== Glycine max LOC100783637 (WD_REPEATS_REGION domain-containing protein) [I1N0K6] ==

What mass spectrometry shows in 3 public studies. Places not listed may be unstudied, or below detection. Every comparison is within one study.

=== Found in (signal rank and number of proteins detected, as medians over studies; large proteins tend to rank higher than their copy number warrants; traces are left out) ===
leaf; rank 1200 of 7200 (1 study)
radicle; rank 2000 of 3100 (1 study)
root; rank 3700 of 5500 (1 study)

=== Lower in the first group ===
flooding (2 days) vs non-flooded, in mutant line [roots including hypocotyl of 4-day-old soybean seedlings, flooding-tolerant mutant line]: 5.2-fold (n=3)